## Proteins secreted by Leishmania infantum promastigotes into serum-free culture medium (1 to 275 of 551)

Leishmania infantum causes visceral leishmaniasis in the Mediterranean basin and Latin America, with dogs as a main reservoir. Promastigotes were grown for six days in a chemically defined, protein-free medium. The parasites were then removed and the medium concentrated and dialysed to recover excreted and secreted proteins, which were identified by gel-band LC-MS/MS.

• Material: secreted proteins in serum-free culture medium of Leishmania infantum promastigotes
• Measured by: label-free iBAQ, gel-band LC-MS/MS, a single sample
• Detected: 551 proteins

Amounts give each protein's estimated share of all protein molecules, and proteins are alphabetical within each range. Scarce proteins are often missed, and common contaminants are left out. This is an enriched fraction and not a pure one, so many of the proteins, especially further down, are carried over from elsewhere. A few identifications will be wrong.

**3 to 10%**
gene or accession	name
A4H727	Tubulin alpha chain
A4I2J4	Uncharacterized protein
gp63	Leishmanolysin
META1	Infective insect stage-specific protein
O43990	Infective insect stage-specific protein
P21148	Tubulin beta chain
Q9GP00	Nucleoside diphosphate kinase

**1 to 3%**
gene or accession	protein name
A4HS26	Putative beta-fructofuranosidase
A4I058	Endoribonuclease L-PSP (Pb5), putative
A4I1P9	Putative 2,4-dihydroxyhept-2-ene-1,7-dioic acid aldolase
A4I6Z4	Prostaglandin f2-alpha synthase
A4ICA5	Putative histidine secretory acid phosphatase
E9AGG5	Surface membrane protein GP46
E9ARD0	Elongation factor 1-alpha
E9BPW4	Heat shock protein 83-1
LINJ.12.0665	Putative surface antigen protein 2
LMJF_24_0850	Triosephosphate isomerase
Q4Q7Y4	Putative heat-shock protein hsp70
SMP-1	Putative small myristoylated protein-1
SMP-3	Putative small myristoylated protein-3

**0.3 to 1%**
gene or accession	name
A4HPQ9	Adenosylhomocysteinase
A4HSP4	Histone H4
A4HW62	Enolase
A4I076	NADP-dependent alcohol dehydrogenase, putative
A4I0S4	Triosephosphate isomerase
A4I0Y8	IgE-dependent histamine-releasing factor, putative
A4I421	Malate dehydrogenase
A4I4A3	Cofilin-like protein
A4I5W4	Uncharacterized protein
A4I8S7	Uncharacterized protein
A4IAX3	Proteasome activator protein pa26, putative
A4ICW8	Elongation factor 2
A4IDG8	Phosphomannomutase
CYPA	Peptidyl-prolyl cis-trans isomerase
E9AH84	Inhibitor of cysteine peptidase
E9BCS9	Transaldolase
E9BU45	14-3-3 protein-like protein
HSP70.1	Heat shock 70-related protein 1, mitochondrial
LbrM01_V2.0740	Probable eukaryotic initiation factor 4A
LINJ_11_0640	Putative aminopeptidase
LINJ_13_0090	Putative carboxypeptidase
LMJF_18_1640	Paraflagellar rod component
NT2	Nucleoside transporter 2
Pxn2	Peroxidoxin 2
Q4Q1Y2	Putative 40S ribosomal protein S18
Q4Q7Y7	Activated protein kinase c receptor
Q4QDL6	Histone H2B
Q4QFI3	Histone H4
Q4QHC9	Putative nuclear transport factor 2
Q6RYT3	Tryparedoxin
Q71S89	Superoxide dismutase
Q8WT31	Cysteine proteinase
Q9GQM5	Cathepsin B cysteine protease
RPS25	Small ribosomal subunit protein eS25
TPR	Trypanothione reductase
UB-EP52	Ubiquitin-ribosomal protein eL40 fusion protein
V5RIA5	Calmodulin-like protein

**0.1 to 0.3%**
gene or accession	description
A0A1E1INT5	Actin
A4H3V1	Putative beta-fructofuranosidase
A4H5S5	Elongation factor-1 gamma
A4H746	40S ribosomal protein S12
A4HS12	Uncharacterized protein
A4HSK5	S-methyl-5-thioadenosine phosphorylase
A4HSL8	Dipeptidyl-peptidase III, putative
A4HUD9	Mitochondrial isocitrate dehydrogenase
A4HUK1	Peptidylprolyl isomerase
A4HVQ1	40S ribosomal protein S4
A4HWU8	Uncharacterized protein
A4HXT8	Putative 60S ribosomal protein L10a
A4HYX1	Calpain-like cysteine peptidase, putative
A4HZI9	Proteasome subunit alpha type
A4I1D2	Peptidyl-prolyl cis-trans isomerase
A4I307	GMP phosphodiesterase delta subunit domain-containing protein
A4I7K4	ATP-dependent RNA helicase, putative
A4I7P2	RNA binding protein, putative
A4I849	Uncharacterized protein
A4I971	Macrophage migration inhibitory factor-like protein
A4I9I3	Malate dehydrogenase
A4IA34	DNA/RNA-binding protein Alba-like domain-containing protein
A4IAL6	Proteasome subunit beta type
A4ID39	Cysteine synthase
A7LIU4	Pyruvate kinase
ald	Fructose-bisphosphate aldolase
C9EF60	Oligopeptidase B
E9ACQ0	Surface antigen-like protein
E9AFW0	Proteasome subunit alpha type
E9AGG9	Promastigote surface antigen-2
E9AGQ5	Putative heat shock protein
E9AHK3	S-adenosylmethionine synthase
E9AHZ7	2,3-bisphosphoglycerate-independent phosphoglycerate mutase
E9B665	60S ribosomal protein L5, putative
E9BBD0	Lectin, putative
E9BBI5	Nucleobase transporter
E9BCF2	Tryparedoxin peroxidase
E9BDN2	Aconitate hydratase
E9BH82	3-hydroxy-3-methylglutaryl-CoA synthase, putative
E9BSX3	CS domain family protein
E9BTK8	Translation elongation factor 1-beta, putative
H9D0Z4	Aspartate carbamoyltransferase
KMP-11C	Kinetoplastid membrane protein 11C
LINJ.12.0690	Surface antigen protein 2
LINJ_26_2290	Putative nitrilase
LmjF36.5010	Small ribosomal subunit protein uS2
LMJF_03_0200	Putative delta-1-pyrroline-5-carboxylate dehydrogenase
LMJF_15_1450	Proliferating cell nuclear antigen
LMJF_27_0190	Proteasome endopeptidase complex
LMJF_28_2910	Glutamate dehydrogenase
LMJF_36_1600	Proteasome subunit alpha type
LMXM_28_0110	Proteasome subunit beta type
P36889	Adenosylhomocysteinase
Q27679	Adenine phosphoribosyltransferase
Q3C165	Glucose-6-phosphate isomerase
Q4Q116	Hs1vu complex proteolytic subunit-like
Q4Q140	Putative 40S ribosomal protein S27-1
Q4Q244	Putative nuclear protein family a (Nop10p)
Q4Q271	Stress-inducible protein STI1 homolog
Q4Q3L7	Small nuclear ribonucleoprotein SmD2
Q4Q4A0	Putative 40S ribosomal protein S3
Q4Q5Y0	Putative ADP-ribosylation factor
Q4Q8G4	Putative ribosomal protein S20
Q4Q8H1	40S ribosomal protein S14
Q4QFK7	Putative ubiquitin/ribosomal protein S27a
Q4QFZ6	Ubiquitin-conjugating enzyme-like protein
Q4QGW3	Putative 40S ribosomal protein S15A
Q4QH45	14-3-3 protein II
Q4QJ67	Peptidyl-prolyl cis-trans isomerase
Q6S4V7	Dihydrolipoyl dehydrogenase
Q71S86	Superoxide dismutase
Q9BHZ6	Elongation factor-1 gamma
RPL14	Large ribosomal subunit protein eL14
RPL30	Large ribosomal subunit protein eL30
RPS6	Small ribosomal subunit protein eS6

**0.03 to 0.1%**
id	name
A0A1E1IQW8	Proteasome alpha 7 subunit, putative
A0A1E1IRP4	DNA/RNA-binding protein Alba-like domain-containing protein
A0A1E1ISN0	Putative cystathionine beta-synthase
A0A1E1IW37	40S ribosomal protein S11, putative
A0A1E1J0K7	40S ribosomal protein S17, putative
A4HA26	Putative kinesin
A4HC04	Putative RNA helicase
A4HEM2	Putative 60S ribosomal protein L7
A4HFK0	Putative small GTP-binding protein Rab1
A4HIL9	Paraflagellar rod component
A4HMZ0	Putative cystathione gamma lyase
A4HRL9	Phosphoglycan beta 1,3 galactosyltransferase
A4HRT1	Delta-1-pyrroline-5-carboxylate dehydrogenase, putative
A4HS14	Surface antigen-like protein
A4HSP6	Uncharacterized protein
A4HVW6	Uncharacterized protein
A4HVX3	Proteasome subunit alpha type
A4HWA1	Uncharacterized protein
A4HWJ8	60S ribosomal protein L6
A4HWS2	Protein tyrosine phosphatase-like protein
A4HX65	Uncharacterized protein
A4HXD8	Uncharacterized protein
A4HXF6	Ysine decarboxylase-like protein
A4HXQ3	Protein kinase, putative
A4HYD4	Uncharacterized protein
A4I0C0	3-ketoacyl-CoA thiolase-like protein
A4I0C2	Acetyl-coenzyme A synthetase
A4I1K7	JAB1/MPN/MOV34 metalloenzyme domain-containing protein
A4I1L9	Pyruvate dehydrogenase E1 beta subunit, putative
A4I1Q0	Uncharacterized protein
A4I1Z8	Protein disulfide isomerase, putative
A4I212	Glutathione peroxidase
A4I253	Heat shock protein 70-related protein
A4I2W4	Uncharacterized protein
A4I2Y7	Glycosomal phosphoenolpyruvate carboxykinase, putative
A4I3R9	Putative zinc transporter
A4I426	Glutamate dehydrogenase
A4I512	2-hydroxy-3-oxopropionate reductase, putative
A4I574	Aspartyl-tRNA synthetase, putative
A4I5C0	Adenosine kinase, putative
A4I5X6	Glyceraldehyde-3-phosphate dehydrogenase
A4I633	Uncharacterized protein
A4I6N8	Putative N-acyl-L-amino acid amidohydrolase
A4I7Q0	PTBP1-like RNA recognition motif 2 domain-containing protein
A4I7Y8	Coatomer epsilon subunit, putative
A4I8P2	Thiol-dependent reductase 1
A4I8W8	Uncharacterized protein
A4I993	Carboxypeptidase, putative
A4I9F9	Uncharacterized protein
A4I9P1	Elongation factor 1-beta
A4IAT7	ATP-dependent DEAD-box RNA helicase, putative
A4IBC7	Aminopeptidase P, putative
A4ICK8	Fructose-bisphosphate aldolase
A4ICV5	Proteasome beta 2 subunit, putative
A4ICW2	Eukaryotic translation initiation factor 3 subunit L
A4ID08	Eukaryotic translation initiation factor 3 subunit I
A4ID83	Succinate-CoA ligase subunit beta
A4IDH5	Chaperonin HSP60, mitochondrial
A4IDT2	Uncharacterized protein
A4IE56	Oxidoreductase, putative
asat	Aspartate aminotransferase
B3VA16	Protein disulfide-isomerase
CGC21_12120	Cytoskeleton-associated protein CAP5.5, putative
E9AE96	Nucleosome assembly protein
E9AFE7	Cystathione gamma lyase, putative
E9AGN2	Dihydroorotate dehydrogenase
E9AGR8	p45
E9AGU0	Phosphoglycerate kinase
E9AHB9	6-phosphogluconolactonase
E9AHJ2	Putative paraflagellar rod protein 1D
E9ALD8	40S ribosomal protein S19-like protein
E9ALV8	Putative tryparedoxin
E9AXJ7	ATP synthase subunit beta
E9B2H5	Profilin
E9B3B0	Putative chaperonin alpha subunit
E9B6Q7	60S ribosomal protein L23, putative
E9B701	Putative glycine cleavage system H protein
E9B7B4	Beta-eliminating lyase family protein
E9BD51	Cystathionine beta-synthase
E9BDH4	Otubain, putative
E9BF34	NTF2 domain-containing protein
E9BFZ6	I/6 autoantigen-like protein
E9BGD3	Uncharacterized protein
E9BGL2	Nucleoside_2-deoxyribosyltransferase_putative/Pfa m:PF05014
E9BIK7	Hypothetical_protein_conserved
E9BJW8	Eukaryotic translation initiation factor 3 subunit E
E9BL21	Leucine Rich Repeat family protein
E9BM56	RNA-binding protein 42 (RNA-binding motif protein 42)
E9BPH9	Uncharacterized protein
E9BUX4	2, 3-diketo-5-methylthio-1-phosphopentane phosphatase
F0V663	Uncharacterized protein orf1
LBRM_11_0410	Putative aminopeptidase
LINJ.12.0663	Putative surface antigen protein 2
LINJ_05_0380	Putative microtubule-associated protein
LINJ_24_2150	Transketolase
LmjF.35.0400	Small ribosomal subunit protein eS1
LMJF_04_0190	Surface antigen-like protein
LMJF_13_0160	Cyclic nucleotide-binding domain-containing protein
LMJF_16_1310	Cytochrome c
LMJF_18_1380	Putative pyruvate dehydrogenase E1 component alpha subunit
LMJF_21_1700	Proteasome subunit alpha type
LMJF_26_2700	6-phosphogluconolactonase
LMJF_31_1070	Biotin/lipoate protein ligase-like protein
LMJF_35_2350	Putative aminopeptidase P
LMXM_04_0580	Putative spermidine synthase
LMXM_25_0720	Eukaryotic translation initiation factor 5A
MAR1	Ribonuclease mar1
MIF2	Macrophage migration inhibitory factor-like protein
NSNH	Inosine-uridine preferring nucleoside hydrolase
O43992	Small ribosomal subunit protein uS5
P36982	Protein phosphatase 2C
Q18L52	Phosphogluconate dehydrogenase
Q2PD92	Aspartate aminotransferase
Q4Q1W2	Putative short chain 3-hydroxyacyl-CoA dehydrogenase
Q4Q2N9	Cytochrome b5 heme-binding domain-containing protein
Q4Q349	P25-alpha
Q4Q3M1	Putative 40S ribosomal protein S13
Q4Q557	CSN8/PSMD8/EIF3K domain-containing protein
Q4Q5J4	60S ribosomal protein L18a
Q4Q8E6	Glucose-regulated protein 78
Q4Q9A5	Putative 40S ribosomal protein S16
Q4QAA9	Putative 60S ribosomal protein L12
Q4QBH2	Peroxidoxin
Q4QC87	T-complex protein 1 subunit delta
Q4QC89	Putative 40S ribosomal protein S23
Q4QC91	Putative 60S ribosomal protein L9
Q4QEX4	Putative 60S ribosomal protein L21
Q4QF32	Putative ribosomal protein S6
Q4QGU1	Proteasome subunit beta type
Q4QIP1	Putative 60S ribosomal protein L7a
Q4QJ20	Putative 60S ribosomal protein L23a
Q4QJ65	Proteasome subunit beta type
Q6IMM3	ADP-ribosylation factor 1
Q868B1	40S ribosomal protein S5
Q9GNC1	Probable ubiquitin-conjugating enzyme e2-17 kDa
Q9N9V3	Putative ribosomal protein L10
Q9N9V5	Putative 40S ribosomal protein S33
Q9NGK2	40S ribosomal protein S24
Q9NHE1	Casein kinase 1 isoform 2
Q9NJS2	Reticulon-like protein
Q9U111	Nascent polypeptide associated complex subunit-like protein, copy 1
RPL11	Large ribosomal subunit protein uL5
TXN2	Tryparedoxin

Besides nucleoside diphosphate kinase and tubulins, two entries for the infective insect stage-specific protein (META1) and the surface metalloprotease GP63 are among the most abundant. A histidine secretory acid phosphatase, GP46 and surface antigen proteins are also present, all hallmarks of Leishmania secretions. Histones, ribosomal proteins and glycolytic enzymes suggest that some material comes from vesicles or lysed cells.